# Arabidopsis thaliana FLOT1 (Flotillin-like protein 1) [Q501E6]

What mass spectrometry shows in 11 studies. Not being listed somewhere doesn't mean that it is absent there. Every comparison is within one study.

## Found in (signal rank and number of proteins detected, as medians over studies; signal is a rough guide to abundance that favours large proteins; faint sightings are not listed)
  whole plant	#6500 of 10000 (1 study)

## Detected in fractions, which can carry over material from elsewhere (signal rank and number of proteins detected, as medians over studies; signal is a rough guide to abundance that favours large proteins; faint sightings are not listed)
  leaf, lipid droplets	#6 of 140 (1 study)
  leaf, membranes	#380 of 2600 (1 study)
  leaf nuclei, nuclear extract	#440 of 1600 (1 study)
  chloroplasts	#690 of 3700 (1 study)

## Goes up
  rosette leaves of Arabidopsis thaliana Col-0 plants; combined high light and chilling stress (72 h) vs control conditions, in Col-0: 7.6× (n=3)
  leaves of mature rosette of Arabidopsis thaliana; ciaf1-1 mutant vs wild type Col-0: 1.6× (n=2)
  leaves of 28-day-old Arabidopsis thaliana plants; pNHP1 line vs wild type: 1.9× (n=3)
  leaves of 28-day-old Arabidopsis thaliana plants; pNHP2 line vs wild type: 1.9× (n=3)
  12-day-old Arabidopsis thaliana seedlings; snap33-1 mutant vs wild type: 12× (n=3)
  Arabidopsis thaliana plants; nitrogen starvation vs control with nitrogen, in atg7 knockout: 3× (n=4)
  Arabidopsis thaliana plants; nitrogen starvation vs control with nitrogen, in atg8 nine-gene mutant: 1.7× (n=4)

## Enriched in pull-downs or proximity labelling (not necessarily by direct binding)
  anti-GFP pull-downs from nuclei-enriched leaf fractions of Arabidopsis thaliana plants infiltrated with Pseudomonas syringae pv. tomato DC3000 avrRps4; EDS1-YFP pull-down vs TRB1-GFP pull-down: 3.2× (n=4)